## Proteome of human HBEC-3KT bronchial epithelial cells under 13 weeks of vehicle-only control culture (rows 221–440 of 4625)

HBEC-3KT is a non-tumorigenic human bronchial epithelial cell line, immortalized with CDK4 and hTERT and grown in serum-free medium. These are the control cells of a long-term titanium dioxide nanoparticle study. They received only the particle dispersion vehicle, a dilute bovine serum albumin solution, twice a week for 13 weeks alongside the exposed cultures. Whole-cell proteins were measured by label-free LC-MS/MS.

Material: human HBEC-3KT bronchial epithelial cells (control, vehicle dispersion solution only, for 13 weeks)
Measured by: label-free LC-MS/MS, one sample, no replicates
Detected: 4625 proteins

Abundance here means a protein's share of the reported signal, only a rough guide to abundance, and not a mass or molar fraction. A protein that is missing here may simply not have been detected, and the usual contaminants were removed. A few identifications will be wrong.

rank	gene name	accession	description	amount (ppm)
221	FN1	P02751	Fibronectin	790
222	RPL17	P18621	Large ribosomal subunit protein uL22	790
223	HSPH1	Q92598	Heat shock protein 105 kDa	790
224	LRRC59	Q96AG4	Leucine-rich repeat-containing protein 59	780
225	EPRS1	P07814	Bifunctional glutamate/proline--tRNA ligase	780
226	PHB2	Q99623	Prohibitin-2	780
227	IMPDH2	P12268	Inosine-5'-monophosphate dehydrogenase 2	780
228	H2BC21/H2BC3/H2BC17/…	Q16778	Histone H2B type 2-E	770
229	SET	Q01105	Protein SET	760
230	NDRG1	Q92597	Protein NDRG1	760
231	HSPE1-MOB4	S4R3N1	10 kDa heat shock protein, mitochondrial	760
232	KPNB1	Q14974	Importin subunit beta-1	760
233	LAMA3	Q16787	Laminin subunit alpha-3	760
234	FKBP4	Q02790	Peptidyl-prolyl cis-trans isomerase FKBP4	760
235	CLIC1	O00299	Chloride intracellular channel protein 1	750
236	FDPS	P14324	Farnesyl pyrophosphate synthase	750
237	DDX17	Q92841	Probable ATP-dependent RNA helicase DDX17	750
238	RPL18	Q07020	Large ribosomal subunit protein eL18	750
239	PDCD6IP	Q8WUM4	Programmed cell death 6-interacting protein	740
240	PARK7	Q99497	Parkinson disease protein 7	740
241	TUFM	P49411	Elongation factor Tu, mitochondrial	730
242	STIP1	P31948	Stress-induced-phosphoprotein 1	730
243	SEPTIN9	Q9UHD8	Septin-9	730
244	NACA	Q13765	Nascent polypeptide-associated complex subunit alpha	720
245	HDLBP	Q00341	Vigilin	710
246	RNH1	P13489	Ribonuclease inhibitor	710
247	BSG	P35613	Basigin	710
248	G3BP1	Q13283	Ras GTPase-activating protein-binding protein 1	710
249	ILF3	Q12906	Interleukin enhancer-binding factor 3	710
250	YWHAB	P31946	14-3-3 protein beta/alpha	710
251	ACAT2	Q9BWD1	Acetyl-CoA acetyltransferase, cytosolic	700
252	ATIC	P31939	Bifunctional purine biosynthesis protein ATIC	700
253	RPS17	P08708	Small ribosomal subunit protein eS17	700
254	PGD	P52209	6-phosphogluconate dehydrogenase, decarboxylating	690
255	HNRNPA3	P51991	Heterogeneous nuclear ribonucleoprotein A3	690
256	RPL9	P32969	Large ribosomal subunit protein uL6	690
257	ITGB1	P05556	Integrin beta-1	680
258	FABP5	Q01469	Fatty acid-binding protein 5	680
259	RPS21	P63220	Small ribosomal subunit protein eS21	680
260	RPL10	P27635	Large ribosomal subunit protein uL16	670
261	TALDO1	P37837	Transaldolase	670
262	RPS13	P62277	Small ribosomal subunit protein uS15	670
263	RPS7	P62081	Small ribosomal subunit protein eS7	670
264	RARS1	P54136	Arginine--tRNA ligase, cytoplasmic	660
265	S100A10	P60903	Protein S100-A10	660
266	CAPZB	P47756	F-actin-capping protein subunit beta	660
267	EGFR	P00533	Epidermal growth factor receptor	660
268	MATR3	P43243	Matrin-3	660
269	RPL13A/RPL13AP3	P40429	Large ribosomal subunit protein uL13	650
270	ACTG1	P63261	Actin, cytoplasmic 2	650
271	KIF5B	P33176	Kinesin-1 heavy chain	650
272	CBR1	P16152	Carbonyl reductase [NADPH] 1	650
273	CAPN2	P17655	Calpain-2 catalytic subunit	650
274	TBCA	O75347	Tubulin-specific chaperone A	650
275	YBX3	P16989	Y-box-binding protein 3	650
276	RPL23	P62829	Large ribosomal subunit protein uL14	640
277	NAP1L1	P55209	Nucleosome assembly protein 1-like 1	640
278	EIF3B	P55884	Eukaryotic translation initiation factor 3 subunit B	640
279	ARF1/ARF3	P84077	ADP-ribosylation factor 1	640
280	HK1	P19367	Hexokinase-1	630
281	TPT1	P13693	Translationally-controlled tumor protein	630
282	DDX21	Q9NR30	Nucleolar RNA helicase 2	630
283	HADHA	P40939	Trifunctional enzyme subunit alpha, mitochondrial	630
284	FKBP1A	P62942	Peptidyl-prolyl cis-trans isomerase FKBP1A	630
285	MDH1	P40925	Malate dehydrogenase, cytoplasmic	620
286	PRDX5	P30044	Peroxiredoxin-5, mitochondrial	620
287	MYO1B	O43795	Unconventional myosin-Ib	620
288	RPL23A	P62750	Large ribosomal subunit protein uL23	620
289	RPL32	P62910	Large ribosomal subunit protein eL32	610
290	ACSL3	O95573	Fatty acid CoA ligase Acsl3	610
291	CKAP4	Q07065	Cytoskeleton-associated protein 4	610
292	DST	Q03001	Dystonin	610
293	LTA4H	P09960	Leukotriene A-4 hydrolase	610
294	RPN1	P04843	Dolichyl-diphosphooligosaccharide--protein glycosyltransferase subunit 1	600
295	TPM2	P07951	Tropomyosin beta chain	600
296	PPP1CA	P62136	Serine/threonine-protein phosphatase PP1-alpha catalytic subunit	600
297	GART	P22102	Trifunctional purine biosynthetic protein adenosine-3	600
298	CAV1	Q03135	Caveolin-1	600
299	LGALS3	P17931	Galectin-3	600
300	ACOT7	O00154	Cytosolic acyl coenzyme A thioester hydrolase	600
301	DSTN	P60981	Destrin	590
302	ACTR3	P61158	Actin-related protein 3	590
303	HNRNPD	Q14103	Heterogeneous nuclear ribonucleoprotein D0	590
304	RPL11	P62913	Large ribosomal subunit protein uL5	580
305	PRKCSH	P14314	Glucosidase 2 subunit beta	580
306	CAND1	Q86VP6	Cullin-associated NEDD8-dissociated protein 1	580
307	CAPN1	P07384	Calpain-1 catalytic subunit	570
308	PSMD1	Q99460	26S proteasome non-ATPase regulatory subunit 1	570
309	RPS18	P62269	Small ribosomal subunit protein uS13	570
310	LIMA1	Q9UHB6	LIM domain and actin-binding protein 1	560
311	KHSRP	Q92945	Far upstream element-binding protein 2	560
312	ANXA3	P12429	Annexin A3	560
313	MAT2A	P31153	S-adenosylmethionine synthase isoform type-2	560
314	LMNB1	P20700	Lamin-B1	560
315	CDK4	P11802	Cyclin-dependent kinase 4	560
316	SEPTIN2	Q15019	Septin-2	560
317	RHOA	P61586	Transforming protein RhoA	560
318	JUP	P14923	Junction plakoglobin	550
319	DDX5	P17844	Probable ATP-dependent RNA helicase DDX5	550
320	EIF6	P56537	Eukaryotic translation initiation factor 6	550
321	HNRNPAB	Q99729	Heterogeneous nuclear ribonucleoprotein A/B	550
322	MYL1/MYL3	P05976	Myosin light chain 1/3, skeletal muscle isoform	550
323	PSMD11	O00231	26S proteasome non-ATPase regulatory subunit 11	540
324	PYGL	P06737	Glycogen phosphorylase, liver form	540
325	STRAP	Q9Y3F4	Serine-threonine kinase receptor-associated protein	540
326	RAB7A	P51149	Ras-related protein Rab-7a	540
327	FUS	P35637	RNA-binding protein FUS	540
328	TNKS1BP1	Q9C0C2	182 kDa tankyrase-1-binding protein	540
329	RPS15A	P62244	Small ribosomal subunit protein uS8	540
330	RUVBL2	Q9Y230	RuvB-like 2	530
331	PGM1	P36871	Phosphoglucomutase-1	530
332	EEF1B2	P24534	Elongation factor 1-beta	530
333	HNRNPF	P52597	Heterogeneous nuclear ribonucleoprotein F	530
334	PHB1	P35232	Prohibitin 1	530
335	TPM4	P67936	Tropomyosin alpha-4 chain	530
336	CAPNS1	P04632	Calpain small subunit 1	530
337	EIF2S1	P05198	Eukaryotic translation initiation factor 2 subunit 1	530
338	EIF3C/EIF3CL	Q99613	Eukaryotic translation initiation factor 3 subunit C	520
339	PSMA5	P28066	Proteasome subunit alpha type-5	520
340	IPO5	O00410	Importin-5	520
341	ATP5PO	P48047	ATP synthase peripheral stalk subunit OSCP, mitochondrial	520
342	ACTR2	P61160	Actin-related protein 2	520
343	DPYSL2	Q16555	Dihydropyrimidinase-related protein 2	520
344	IDH1	O75874	Isocitrate dehydrogenase [NADP] cytoplasmic	520
345	CSTB	P04080	Cystatin-B	510
346	ARPC1B	O15143	Actin-related protein 2/3 complex subunit 1B	510
347	RPL38	P63173	Large ribosomal subunit protein eL38	510
348	NONO	Q15233	Non-POU domain-containing octamer-binding protein	510
349	S100A14	Q9HCY8	Protein S100-A14	510
350	CAST	P20810	Calpastatin	500
351	FBL	P22087	rRNA 2'-O-methyltransferase fibrillarin	500
352	SHMT2	P34897	Serine hydroxymethyltransferase, mitochondrial	500
353	FDFT1	P37268	Squalene synthase	490
354	PSMA7	O14818	Proteasome subunit alpha type-7	490
355	S100A11	P31949	Protein S100-A11	490
356	CAVIN1	Q6NZI2	Caveolae-associated protein 1	490
357	NUDC	Q9Y266	Nuclear migration protein nudC	490
358	MYH10	P35580	Myosin-10	490
359	OAT	P04181	Ornithine aminotransferase, mitochondrial	490
360	UQCRC1	P31930	Cytochrome b-c1 complex subunit 1, mitochondrial	480
361	VARS1	P26640	Valine--tRNA ligase	480
362	HADHB	P55084	Trifunctional enzyme subunit beta, mitochondrial	480
363	PSMA1	P25786	Proteasome subunit alpha type-1	470
364	RUVBL1	Q9Y265	RuvB-like 1	470
365	MACF1	H3BPE1	Microtubule actin crosslinking factor 1	470
366	PSMA6	P60900	Proteasome subunit alpha type-6	470
367	HARS1	P12081	Histidine--tRNA ligase, cytoplasmic	470
368	CACYBP	Q9HB71	Calcyclin-binding protein	470
369	PARP1	P09874	Poly [ADP-ribose] polymerase 1	470
370	GCN1	Q92616	Stalled ribosome sensor GCN1	470
371	CKMT1A	P12532	Creatine kinase U-type, mitochondrial	460
372	ZYX	Q15942	Zyxin	460
373	HSD17B4	P51659	Peroxisomal multifunctional enzyme type 2	460
374	TRIM29	Q14134	Tripartite motif-containing protein 29	460
375	SLC25A3	Q00325	Solute carrier family 25 member 3	460
376	ARPC2	O15144	Actin-related protein 2/3 complex subunit 2	450
377	RPS5	P46782	Small ribosomal subunit protein uS7	450
378	CAPRIN1	Q14444	Caprin-1	450
379	CNN2	Q99439	Calponin-2	450
380	RANBP1	P43487	Ran-specific GTPase-activating protein	450
381	FUBP1	Q96AE4	Far upstream element-binding protein 1	450
382	RCC2	Q9P258	Protein RCC2	450
383	ILF2	Q12905	Interleukin enhancer-binding factor 2	450
384	PRPF8	Q6P2Q9	Pre-mRNA-processing-splicing factor 8	440
385	ETF1	P62495	Eukaryotic peptide chain release factor subunit 1	440
386	COPB1	P53618	Coatomer subunit beta	440
387	CTSD	P07339	Cathepsin D	440
388	ABCE1	P61221	ATP-binding cassette sub-family E member 1	440
389	HNRNPR	O43390	Heterogeneous nuclear ribonucleoprotein R	430
390	RPS20	P60866	Small ribosomal subunit protein uS10	430
391	DIAPH1	O60610	Protein diaphanous homolog 1	430
392	SNRNP200	O75643	U5 small nuclear ribonucleoprotein 200 kDa helicase	430
393	DDB1	Q16531	DNA damage-binding protein 1	430
394	UQCRC2	P22695	Cytochrome b-c1 complex subunit 2, mitochondrial	420
395	TUBA4A	P68366	Tubulin alpha-4A chain	420
396	EIF4H	Q15056	Eukaryotic translation initiation factor 4H	420
397	ELAVL1	Q15717	ELAV-like protein 1	420
398	RPL14	P50914	Large ribosomal subunit protein eL14	420
399	TPD52L2	O43399	Tumor protein D54	420
400	RTCB	Q9Y3I0	RNA-splicing ligase RtcB homolog	410
401	CAD	P27708	Multifunctional protein CAD	410
402	PNP	P00491	Purine nucleoside phosphorylase	410
403	PEBP1	P30086	Phosphatidylethanolamine-binding protein 1	410
404	ST13/ST13P4/ST13P5	P50502	Hsc70-interacting protein	410
405	LARS1	Q9P2J5	Leucine--tRNA ligase, cytoplasmic	410
406	SH3BGRL3	Q9H299	SH3 domain-binding glutamic acid-rich-like protein 3	410
407	GSN	P06396	Gelsolin	410
408	PSMB1	P20618	Proteasome subunit beta type-1	410
409	GMPS	P49915	GMP synthase [glutamine-hydrolyzing]	410
410	CBX3	Q13185	Chromobox protein homolog 3	410
411	SF3B1	O75533	Splicing factor 3B subunit 1	410
412	KARS1	Q15046	Lysine--tRNA ligase	400
413	RAB1A	P62820	Ras-related protein Rab-1A	400
414	RAB6A	P20340	Ras-related protein Rab-6A	400
415	GLUD1	P00367	Glutamate dehydrogenase 1, mitochondrial	400
416	IMMT	Q16891	MICOS complex subunit MIC60	400
417	PSMC5	P62195	26S proteasome regulatory subunit 8	400
418	HINT1	P49773	Adenosine 5'-monophosphoramidase HINT1	400
419	ATP6V1A	P38606	V-type proton ATPase catalytic subunit A	400
420	HSPE1	P61604	10 kDa heat shock protein, mitochondrial	400
421	MVP	Q14764	Major vault protein	400
422	MCM7	P33993	DNA replication licensing factor MCM7	400
423	PSMC2	P35998	26S proteasome regulatory subunit 7	400
424	ESYT1	Q9BSJ8	Extended synaptotagmin-1	400
425	ACO2	Q99798	Aconitate hydratase, mitochondrial	390
426	CD44	P16070	CD44 antigen	390
427	RAB14	P61106	Ras-related protein Rab-14	390
428	GPX1	P07203	Glutathione peroxidase 1	390
429	SNRPD3	P62318	Small nuclear ribonucleoprotein Sm D3	390
430	PDLIM5	Q96HC4	PDZ and LIM domain protein 5	390
431	LMNB2	Q03252	Lamin-B2	390
432	ACACA	Q13085	Acetyl-CoA carboxylase 1	390
433	PRDX3	P30048	Thioredoxin-dependent peroxide reductase, mitochondrial	390
434	AARS1	P49588	Alanine--tRNA ligase, cytoplasmic	390
435	EIF3E	P60228	Eukaryotic translation initiation factor 3 subunit E	390
436	TMOD3	Q9NYL9	Tropomodulin-3	390
437	AP2B1	P63010	AP-2 complex subunit beta	390
438	RPL18A	Q02543	Large ribosomal subunit protein eL20	390
439	IARS1	P41252	Isoleucine--tRNA ligase, cytoplasmic	380
440	RAB11B	Q15907	Ras-related protein Rab-11B	380